PE 18:2_16:1

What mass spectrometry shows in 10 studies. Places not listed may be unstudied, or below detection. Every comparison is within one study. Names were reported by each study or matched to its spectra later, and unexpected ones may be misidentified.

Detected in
• blood plasma (Homo sapiens)  3 studies
• MCF-7 cells (Homo sapiens)  1 study
• T-47D cells (Homo sapiens)  1 study
• A549 cells (Homo sapiens)  1 study
• bone marrow-derived macrophages (Mus musculus)  1 study
• liver (Mus musculus)  1 study
• CD8+ T cells (Mus musculus)  1 study
• spleen (Myotis lucifugus)  1 study
• spleen (Myotis lucifugus with Pseudogymnoascus destructans)  1 study
• white adipose tissue (Myotis lucifugus)  1 study

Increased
• TLR2 ligand (48 h) vs untreated — bone marrow-derived macrophages from male C57BL/6J mice — 2.9-fold (n=4)
• TLR4 ligand (48 h) vs untreated — bone marrow-derived macrophages from male C57BL/6J mice — 1.6-fold (n=4)
• TLR7 ligand (48 h) vs untreated — bone marrow-derived macrophages from male C57BL/6J mice — 4.8-fold (n=4)
• TLR9 ligand (48 h) vs untreated — bone marrow-derived macrophages from male C57BL/6J mice — 5.3-fold (n=4); this study has 3 more such comparisons
• TLR7 ligand (24 h) vs untreated — bone marrow-derived macrophages differentiated in culture from C57BL/6J mice — 1.7-fold (n=4)
• TLR9 ligand (24 h) vs untreated — bone marrow-derived macrophages differentiated in culture from C57BL/6J mice — 1.6-fold (n=4)
• TLR2 ligand (48 h) vs untreated — bone marrow-derived macrophages differentiated in culture from C57BL/6J mice — 2.5-fold (n=4)
• TLR7 ligand (48 h) vs untreated — bone marrow-derived macrophages differentiated in culture from C57BL/6J mice — 3.5-fold (n=4)
• TLR9 ligand (48 h) vs untreated — bone marrow-derived macrophages differentiated in culture from C57BL/6J mice — 2.7-fold (n=4)
• TLR2 ligand (48 h) vs untreated, wild type — bone marrow-derived macrophages from C57BL/6J mice — 3.5-fold (n=4)
• TLR4 ligand (48 h) vs untreated, wild type — bone marrow-derived macrophages from C57BL/6J mice — 1.8-fold (n=4)
• TLR2 ligand (48 h) vs untreated, TRIF knockout — bone marrow-derived macrophages from C57BL/6J mice — 3.2-fold (n=4)
• TLR3 ligand (48 h) vs untreated, TRIF knockout — bone marrow-derived macrophages from C57BL/6J mice — 2-fold (n=4)
• TLR4 ligand (48 h) vs untreated, TRIF knockout — bone marrow-derived macrophages from C57BL/6J mice — 3.1-fold (n=3)
• TLR2 ligand (48 h) vs untreated — bone marrow-derived macrophages from C57BL/6J mice — 2.7-fold (n=4)
• TLR4 ligand (48 h) vs untreated — bone marrow-derived macrophages from C57BL/6J mice — 2.2-fold (n=4)
• TLR7 ligand (48 h) vs untreated — bone marrow-derived macrophages from C57BL/6J mice — 2.9-fold (n=4)
• TLR9 ligand (48 h) vs untreated — bone marrow-derived macrophages from C57BL/6J mice — 2.8-fold (n=4)
• interferon-gamma vs untreated — bone marrow-derived macrophages from C57BL/6J mice, wild-type — 1.5-fold (n=4)
• TLR4 ligand vs untreated — bone marrow-derived macrophages from C57BL/6J mice, wild-type — 2.5-fold (n=4)
• TLR4 ligand plus interferon-gamma vs untreated — bone marrow-derived macrophages from C57BL/6J mice, wild-type — 1.9-fold (n=4)
• interferon-gamma vs untreated, in IFNAR knockout cells — bone marrow-derived macrophages from C57BL/6J mice, IFNAR knockout — 2.2-fold (n=4)
• TLR4 ligand vs untreated, in IFNAR knockout cells — bone marrow-derived macrophages from C57BL/6J mice, IFNAR knockout — 2.4-fold (n=4)
• palbociclib (200 nM, 7 days) vs DMSO — human T-47D breast cancer cells — 1.5-fold (n=4)
• giredestrant plus palbociclib (7 days) vs DMSO — human T-47D breast cancer cells — 1.7-fold (n=4)

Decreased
• G6pd knockout vs G6pd control — activated splenic naive CD8+ T cells from male C57BL/6J mice, cultured with anti-CD3, anti-CD28 and IL-2 for 24 h — 4.5-fold (n=3)
• chronic 10% CCl4 vs olive oil control — liver of adult male mice — 1.7-fold (n=6)
• giredestrant plus palbociclib (7 days) vs DMSO — human MCF-7 breast cancer cells — 1.7-fold (n=4)